Monothiol bacilliredoxin BrxC (brxC), Bacillus subtilis

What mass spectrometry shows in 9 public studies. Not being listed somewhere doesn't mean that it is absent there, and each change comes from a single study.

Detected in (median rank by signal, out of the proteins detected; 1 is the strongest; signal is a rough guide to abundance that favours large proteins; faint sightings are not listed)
• spores and germinating cells	no. 120 of 1500 (1 study)
• pellicle biofilm	no. 460 of 2500 (1 study)
• spores	no. 350 of 1300 (1 study)
• cultured cells	no. 760 of 1700 (6 studies, 280 to 1000)

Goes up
• Bacillus subtilis strain 168 (KM0) cells grown in mineral salt medium | 75 g/L surfactin (10 min) vs untreated | 1.7-fold (n=3)
• Bacillus subtilis PY79 wild-type cells | 3% ethanol (60 min) vs untreated | 5.5-fold (n=3)
• Bacillus subtilis PY79 cells with clean deletion of rsbRA-rsbS and all other stressosome components | 3% ethanol (60 min) vs untreated, in stressosome deletion strain | 2.2-fold (n=3)
• Bacillus subtilis PY79 cells with stop codons in rsbRA and rsbS and deletion of other stressosome components | 3% ethanol (60 min) vs untreated, in rsbRA/rsbS stop-codon strain | 13-fold (n=3)
• Bacillus subtilis cultures grown in LB medium at 37 °C | 30 min at 54 °C vs before heat shock, ymcA deletion | 2.9-fold (n=3)
• Bacillus subtilis cultures grown in LB medium at 37 °C | 60 min at 54 °C vs before heat shock, ymcA deletion | 2.9-fold (n=3)
• Bacillus subtilis 168 cells grown in LB | transition phase vs late exponential phase, wild type | 2-fold (n=4)
• Bacillus subtilis 168 cells grown in LB | transition phase vs late exponential phase, ymcA deletion | 1.6-fold (n=4)
• Bacillus subtilis 168 cells grown in LB | transition phase vs late exponential phase, (p)ppGpp0 mutant | 3.2-fold (n=4)
• Bacillus subtilis 168 cells grown in LB | transition phase vs late exponential phase, (p)ppGpp0 ymcA double mutant | 3.2-fold (n=4)

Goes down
• Bacillus subtilis 168 cells grown in LB | ymcA deletion vs (p)ppGpp0 parent, late exponential phase | 1.6-fold (n=4)
• pellicle biofilm of Bacillus subtilis NCIB 3610 | 20 h vs 8 h of biofilm growth | 1.7-fold (n=3)